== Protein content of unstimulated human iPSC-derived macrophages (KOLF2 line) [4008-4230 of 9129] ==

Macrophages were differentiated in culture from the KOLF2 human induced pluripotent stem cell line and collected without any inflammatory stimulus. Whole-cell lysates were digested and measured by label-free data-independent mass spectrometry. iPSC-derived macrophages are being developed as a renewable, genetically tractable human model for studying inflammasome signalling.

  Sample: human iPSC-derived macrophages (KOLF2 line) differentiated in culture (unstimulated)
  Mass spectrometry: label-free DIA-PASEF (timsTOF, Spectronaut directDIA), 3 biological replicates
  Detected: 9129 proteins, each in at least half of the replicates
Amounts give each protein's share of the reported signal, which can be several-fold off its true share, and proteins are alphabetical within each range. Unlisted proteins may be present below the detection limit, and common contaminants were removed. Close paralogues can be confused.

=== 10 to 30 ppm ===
symbol,protein
AAMP,Angio-associated migratory cell protein
ABCA1,Phospholipid-transporting ATPase ABCA1
ABHD3,Phospholipase ABHD3
ACACA,Acetyl-CoA carboxylase 1
ACTR10,Actin-related protein 10
ADAT2,tRNA-specific adenosine deaminase 2
ADNP,Activity-dependent neuroprotector homeobox protein
ADRM1,Proteasomal ubiquitin receptor ADRM1
AFG2A,ATPase family gene 2 protein homolog A
AFTPH,Aftiphilin
AGBL2,Cytosolic carboxypeptidase 2
AK4,"Adenylate kinase 4, mitochondrial"
AKAP10,"A-kinase anchor protein 10, mitochondrial"
ALG9,"Alpha-1,2-mannosyltransferase ALG9"
ANAPC1,Anaphase-promoting complex subunit 1
ANAPC5,Anaphase-promoting complex subunit 5
ANKS1A,Ankyrin repeat and SAM domain-containing protein 1A
AP5M1,AP-5 complex subunit mu-1
APOL2,Apolipoprotein L2
ARFRP1,ADP-ribosylation factor-related protein 1
ARHGAP22,Rho GTPase-activating protein 22
ARHGAP6,Rho GTPase-activating protein 6
ARHGEF40,Rho guanine nucleotide exchange factor 40
ARPIN,Arpin
ASCC3,Activating signal cointegrator 1 complex subunit 3
BAX,Apoptosis regulator BAX
BCAT2,"Branched-chain-amino-acid aminotransferase, mitochondrial"
BCL7C,B-cell CLL/lymphoma 7 protein family member C
BLOC1S6,Biogenesis of lysosome-related organelles complex 1 subunit 6
BTF3L4,Transcription factor BTF3 homolog 4
CASP7,Caspase-7
CC2D1B,Coiled-coil and C2 domain-containing protein 1B
CCDC90B,"Coiled-coil domain-containing protein 90B, mitochondrial"
CCNYL1,Cyclin-Y-like protein 1
CDH11,Cadherin-11
CDK11A,Cyclin-dependent kinase 11A
CDK12,Cyclin-dependent kinase 12
CFAP20,Cilia- and flagella-associated protein 20
CLCN5,H(+)/Cl(-) exchange transporter 5
CNOT2,CCR4-NOT transcription complex subunit 2
COG6,Conserved oligomeric Golgi complex subunit 6
COPS7B,COP9 signalosome complex subunit 7b
COX15,Heme A synthase COX15
CZIB,CXXC motif containing zinc binding protein
DAXX,Death domain-associated protein 6
DDA1,DET1- and DDB1-associated protein 1
DDX60,Probable ATP-dependent RNA helicase DDX60
DGUOK,"Deoxyguanosine kinase, mitochondrial"
DIS3L2,DIS3-like exonuclease 2
DNAAF5,Dynein axonemal assembly factor 5
DNAH10,Dynein axonemal heavy chain 10
DNAH12,Dynein axonemal heavy chain 12
DNAJA1,DnaJ homolog subfamily A member 1
DNAJC21,DnaJ homolog subfamily C member 21
DNTTIP2,Deoxynucleotidyltransferase terminal-interacting protein 2
DST,Dystonin
DTX2,Probable E3 ubiquitin-protein ligase DTX2
DUSP22,Dual specificity protein phosphatase 22
EEF2K,Eukaryotic elongation factor 2 kinase
EHD2,EH domain-containing protein 2
EIF2B1,Translation initiation factor eIF2B subunit alpha
EPDR1,Mammalian ependymin-related protein 1
ERCC1,DNA excision repair protein ERCC-1
F8,Coagulation factor VIII
FADS1,Acyl-CoA (8-3)-desaturase
FAM3C,Protein FAM3C
FANCI,Fanconi anemia group I protein
FERRY3,Ferry endosomal RAB5 effector complex subunit 3
FKBP7,Peptidyl-prolyl cis-trans isomerase FKBP7
FNBP4,Formin-binding protein 4
FNTB,Protein farnesyltransferase subunit beta
FOCAD,Focadhesin
FRRS1,Ferric-chelate reductase 1
GBP1,Guanylate-binding protein 1
GET4,Golgi to ER traffic protein 4 homolog
GLCCI1,Glucocorticoid-induced transcript 1 protein
GOLGA3,Golgin subfamily A member 3
GOPC,Golgi-associated PDZ and coiled-coil motif-containing protein
GPX4,Phospholipid hydroperoxide glutathione peroxidase GPX4
GTF3C1,General transcription factor 3C polypeptide 1
GTF3C5,General transcription factor 3C polypeptide 5
HDAC6,Protein deacetylase HDAC6
HEBP2,Heme-binding protein 2
HERC4,Probable E3 ubiquitin-protein ligase HERC4
HK2,Hexokinase-2
HLA-E,"HLA class I histocompatibility antigen, alpha chain E"
HMGA1,High mobility group protein HMG-I/HMG-Y
HMOX2,Heme oxygenase 2
HTATIP2,Protein HTATIP2
HYCC2,Hyccin 2
IDI1,Isopentenyl-diphosphate Delta-isomerase 1
IGSF6,Immunoglobulin superfamily member 6
IL1RAP,Interleukin-1 receptor accessory protein
INPP4A,Inositol polyphosphate-4-phosphatase type I A
INTS3,Integrator complex subunit 3
INTS6,Integrator complex subunit 6
JPT1,Jupiter microtubule associated homolog 1
JTB,Protein JTB
KDM3B,Lysine-specific demethylase 3B
KIF11,Kinesin-like protein KIF11
LIPT2,"Octanoyl-[acyl-carrier-protein]:protein N-octanoyltransferase LIPT2, mitochondrial"
LUC7L,Putative RNA-binding protein Luc7-like 1
LUZP1,Leucine zipper protein 1
LY75,Lymphocyte antigen 75
MAP2K2,Dual specificity mitogen-activated protein kinase kinase 2
MAP2K4,Dual specificity mitogen-activated protein kinase kinase 4
MAP3K4,Mitogen-activated protein kinase kinase kinase 4
MARCKSL1,MARCKS-related protein
MATK,Megakaryocyte-associated tyrosine-protein kinase
MDN1,Midasin
MED15,Mediator of RNA polymerase II transcription subunit 15
MED19,Mediator of RNA polymerase II transcription subunit 19
MED23,Mediator of RNA polymerase II transcription subunit 23
MED7,Mediator of RNA polymerase II transcription subunit 7
MFAP1,Microfibrillar-associated protein 1
MFSD10,Major facilitator superfamily domain-containing protein 10
MGST1,Microsomal glutathione S-transferase 1
MITF,Microphthalmia-associated transcription factor
MMAA,"Methylmalonic aciduria type A protein, mitochondrial"
MORC3,MORC family CW-type zinc finger protein 3
MOSPD2,Motile sperm domain-containing protein 2
MRM3,"rRNA methyltransferase 3, mitochondrial"
MRPL34,Large ribosomal subunit protein bL34m
MRPS16,Small ribosomal subunit protein bS16m
MT-ND4,NADH-ubiquinone oxidoreductase chain 4
MTMR2,"Phosphatidylinositol-3,5-bisphosphate 3-phosphatase MTMR2"
NBN,Nibrin
NCAPH,Condensin complex subunit 2
NEFH,Neurofilament heavy polypeptide
NFKBIB,NF-kappa-B inhibitor beta
NFU1,"NFU1 iron-sulfur cluster scaffold homolog, mitochondrial"
NFYC,Nuclear transcription factor Y subunit gamma
NNMT,Nicotinamide N-methyltransferase
NOB1,RNA-binding protein NOB1
NOC3L,Nucleolar complex protein 3 homolog
NOP10,H/ACA ribonucleoprotein complex subunit 3
NTAN1,Protein N-terminal asparagine amidohydrolase
NUDT14,Uridine diphosphate glucose pyrophosphatase NUDT14
NUP37,Nucleoporin Nup37
OASL,2'-5'-oligoadenylate synthase-like protein
OR5K3,Olfactory receptor 5K3
PAM16,Mitochondrial import inner membrane translocase subunit TIM16
PAPOLA,Poly(A) polymerase alpha
PBDC1,Protein PBDC1
PDLIM7,PDZ and LIM domain protein 7
PEAK1,Inactive tyrosine-protein kinase PEAK1
PGGT1B,Geranylgeranyl transferase type-1 subunit beta
PHKA1,"Phosphorylase b kinase regulatory subunit alpha, skeletal muscle isoform"
PIGB,"GPI alpha-1,2-mannosyltransferase 3"
PIK3R5,Phosphoinositide 3-kinase regulatory subunit 5
PIR,Pirin
PLXDC2,Plexin domain-containing protein 2
POP1,Ribonucleases P/MRP protein subunit POP1
PPIG,Peptidyl-prolyl cis-trans isomerase G
PPM1M,Protein phosphatase 1M
PPP4R2,Serine/threonine-protein phosphatase 4 regulatory subunit 2
PRAF2,PRA1 family protein 2
PRNP,Major prion protein
PRPF3,U4/U6 small nuclear ribonucleoprotein Prp3
RAB11FIP2,Rab11 family-interacting protein 2
RABAC1,Prenylated Rab acceptor protein 1
RBM12B,RNA-binding protein 12B
RBX1,E3 ubiquitin-protein ligase RBX1
RDH14,Retinol dehydrogenase 14
REPS2,RalBP1-associated Eps domain-containing protein 2
RFC5,Replication factor C subunit 5
RHOC,Rho-related GTP-binding protein RhoC
RPL39/RPL39P5,Large ribosomal subunit protein eL39
RUSF1,RUS family member 1
SASH3,SAM and SH3 domain-containing protein 3
SECISBP2L,Selenocysteine insertion sequence-binding protein 2-like
SEMA4A,Semaphorin-4A
SH3TC1,SH3 domain and tetratricopeptide repeat-containing protein 1
SIRT1,NAD-dependent protein deacetylase sirtuin-1
SLC11A1,Natural resistance-associated macrophage protein 1
SLC12A4,Solute carrier family 12 member 4
SLC25A15,Mitochondrial ornithine transporter 1
SLC25A30,Kidney mitochondrial carrier protein 1
SLC26A11,Sodium-independent sulfate anion transporter
SLC27A3,Long-chain fatty acid transport protein 3
SLC67A1,Solute carrier family 67 member A1
SLC8A1,Sodium/calcium exchanger 1
SMARCA2,SWI/SNF-related matrix-associated actin-dependent regulator of chromatin subfamily A member 2
SMARCA4,SWI/SNF-related matrix-associated actin-dependent regulator of chromatin subfamily A member 4
SMARCB1,SWI/SNF-related matrix-associated actin-dependent regulator of chromatin subfamily B member 1
SMARCE1,SWI/SNF-related matrix-associated actin-dependent regulator of chromatin subfamily E member 1
SMYD3,Histone-lysine N-methyltransferase SMYD3
SNF8,Vacuolar-sorting protein SNF8
SP110,Sp110 nuclear body protein
SPART,Spartin
STEEP1,STING ER exit protein
STK39,STE20/SPS1-related proline-alanine-rich protein kinase
SUMO2,Small ubiquitin-related modifier 2
TAF15,TATA-binding protein-associated factor 2N
TCF25,Ribosome quality control complex subunit TCF25
TECPR1,Tectonin beta-propeller repeat-containing protein 1
TFB1M,"Dimethyladenosine transferase 1, mitochondrial"
TGFB1,Transforming growth factor beta-1 proprotein
THAP11,THAP domain-containing protein 11
TIMM17B,Mitochondrial import inner membrane translocase subunit Tim17-B
TMEM14C,Transmembrane protein 14C
TNFAIP8L3,Tumor necrosis factor alpha-induced protein 8-like protein 3
TRAF2,TNF receptor-associated factor 2
TRAPPC14,Trafficking protein particle complex subunit 14
TRAPPC2L,Trafficking protein particle complex subunit 2-like protein
TRMT1,tRNA (guanine(26)-N(2))-dimethyltransferase
TRMT6,tRNA (adenine(58)-N(1))-methyltransferase non-catalytic subunit TRM6
TRPM2,Transient receptor potential cation channel subfamily M member 2
TSC1,Hamartin
TTC38,Tetratricopeptide repeat protein 38
UBQLN4,Ubiquilin-4
UBR1,E3 ubiquitin-protein ligase UBR1
UEVLD,Ubiquitin-conjugating enzyme E2 variant 3
URI1,Unconventional prefoldin RPB5 interactor 1
VAV3,Guanine nucleotide exchange factor VAV3
VCAN,Versican core protein
VPS37B,Vacuolar protein sorting-associated protein 37B
VRK1,Serine/threonine-protein kinase VRK1
XXYLT1,Xyloside xylosyltransferase 1
YBEY,Endoribonuclease YbeY
ZC3H15,Zinc finger CCCH domain-containing protein 15
ZFYVE19,Abscission/NoCut checkpoint regulator
ZNFX1,NFX1-type zinc finger-containing protein 1